**Arabidopsis thaliana P5CSA (Delta-1-pyrroline-5-carboxylate synthase A)**

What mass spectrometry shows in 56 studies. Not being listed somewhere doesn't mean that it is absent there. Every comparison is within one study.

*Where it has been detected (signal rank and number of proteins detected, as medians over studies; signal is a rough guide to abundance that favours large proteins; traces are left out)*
- leaf epidermis	rank 370 of 3700 (1 study)
- leaf epidermis (Arabidopsis thaliana with Fusarium graminearum)	rank 400 of 3600 (1 study)
- shoot	rank 650 of 4400 (5 studies, 360 to 1100)
- leaf	rank 500 of 2600 (13 studies, middle half 450 to 820)
- mature pollen	rank 670 of 3700 (1 study)
- root	rank 1100 of 6600 (5 studies, 440 to 5500)
- seedling	rank 900 of 4500 (14 studies, middle half 780 to 1500)
- dry seed	rank 1100 of 2800 (1 study)
- seedling (Arabidopsis thaliana with Actinacidiphila bryophytorum)	rank 1100 of 2400 (1 study)
- seedling (Arabidopsis thaliana with Actinacidiphila cocklensis)	rank 1100 of 2400 (1 study)
- rosette	rank 1500 of 3100 (4 studies, 380 to 1700)
- whole plant	rank 2800 of 5600 (4 studies, 300 to 4200)
- seed	rank 4400 of 7800 (1 study)

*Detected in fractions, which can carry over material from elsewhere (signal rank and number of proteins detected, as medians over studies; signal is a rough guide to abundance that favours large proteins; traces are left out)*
- inflorescence, nuclei-enriched extract	rank 390 of 3200 (1 study)
- chloroplasts	rank 620 of 3700 (1 study)
- leaf, membranes	rank 700 of 2600 (1 study)

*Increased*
- dry seeds of Arabidopsis thaliana; YFP-AFP2 overexpression vs dwa1 dwa2 double mutant, both in dwa1 dwa2 background: 5.2× (n=3)
- chromatin-enriched fraction of 5-day-old etiolated Arabidopsis thaliana al6 mutant seedling shoots; jasmonic acid vs control medium: quantified only in al6 JA (n=3)
- leaves of hydroponically grown Arabidopsis thaliana plants carrying dexamethasone-inducible Agrobacterium ipt (DEX:IPT); cold (5 °C, 7 days) at low light vs 20 °C at standard light, both with dexamethasone: 2.6×
- rosette leaves of 7-week-old Arabidopsis thaliana Col-0 plants grown in short days; gnat7 knockout vs wild type: 1.8× (n=4)
- roots of Arabidopsis thaliana Col-0 seedlings; 300 mM mannitol vs control, 24 h: 2.6× (n=4)
- roots of 11-day-old Arabidopsis thaliana seedlings; 10 mM KNO3 vs 1 mM KNO3, in Col-0 wild type: 1.6× (n=4)
- roots of 11-day-old Arabidopsis thaliana seedlings; 10 mM KNO3 vs 1 mM KNO3, in nlp7 mutant: 1.8× (n=4)
- roots of 11-day-old Arabidopsis thaliana seedlings; 10 mM KNO3 vs 1 mM KNO3, in anac mutant: 1.7× (n=3)
- seedlings of Arabidopsis thaliana Col-0; 150 mM NaCl for 2 days vs untreated, in Col-0: 3.2× (n=3)
- seedlings of Arabidopsis thaliana bes1-D mutant; 150 mM NaCl for 2 days vs untreated, in bes1-D: 2.8× (n=3)
- Arabidopsis thaliana cell suspension cultures; light-grown vs dark-grown: 2.1× (n=4)
- Arabidopsis thaliana plants; carbon starvation vs control with carbon, in atg7 knockout: quantified only in atg7 carbon starvation (n=4)

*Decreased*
- leaves of Arabidopsis thaliana; amiNAA10 knockdown vs wild type: 1.7× (n=3)
- leaves of 28-day-old Arabidopsis thaliana plants; pNHP1 line vs wild type: 1.8× (n=3)
- leaves of 28-day-old Arabidopsis thaliana plants; pNHP2 line vs wild type: 1.9× (n=3)
- roots of Arabidopsis thaliana seedlings; 48 h phosphate resupply vs continued phosphate starvation: 1.7× (n=4)
- seeds of Arabidopsis thaliana accession Col-0; imbibed (48 h) vs after-ripened seeds, monosomal fraction: 4.6× (n=3)
- seeds of Arabidopsis thaliana accession Cvi-0; imbibed (48 h) vs after-ripened seeds, monosomal fraction: 5.6× (n=3)
- 6-day-old Arabidopsis thaliana Col-0 seedlings; lincomycin vs untreated, in Col-0: 1.5× (n=3)
- shoots of Arabidopsis thaliana seedlings; 48 h phosphate resupply vs continued phosphate starvation: 1.9× (n=4)
- shoots of 14-day-old Arabidopsis thaliana seedlings grown on MS Gelzan plates; proUBQ10::sfGFP-MfnG (OMY-producing) vs wild type: 1.6× (n=3)
- Arabidopsis thaliana plants; nitrogen starvation vs control with nitrogen, in atg5 knockout: 1.6× (n=4)

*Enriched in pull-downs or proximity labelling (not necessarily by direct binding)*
- anti-GFP pull-downs from nuclei-enriched leaf fractions of Arabidopsis thaliana plants infiltrated with Pseudomonas syringae pv. tomato DC3000 avrRps4; EDS1-YFP pull-down vs TRB1-GFP pull-down: 3.1× (n=4)
- anti-GFP pull-downs from leaves of adult Arabidopsis thaliana plants inoculated with Pseudomonas syringae pv. tomato DC3000 hrcC-; YFP-RH3 pull-down vs untransformed control, Pst DC3000 hrcC- inoculated: 5× (n=3)
- anti-GFP pull-downs from leaves of adult Arabidopsis thaliana plants inoculated with Pseudomonas syringae pv. tomato DC3000 (HopZ1a); YFP-RH3 pull-down vs untransformed control, Pst DC3000 (HopZ1a) inoculated: 4.6× (n=3)
- anti-GFP pull-downs from three-week-old Arabidopsis thaliana plants; SWP73B-YFP pull-down vs YFP-only control: 2× (n=6)
- anti-GFP pull-downs from three-week-old Arabidopsis thaliana plants; SWP73A-YFP pull-down vs YFP-only control: 2.4× (n=6)
- anti-GFP pull-downs from 3-week-old Arabidopsis thaliana plants; AtMC3-GFP pull-down vs wild-type (no GFP) pull-down, both well-watered: 16× (n=4)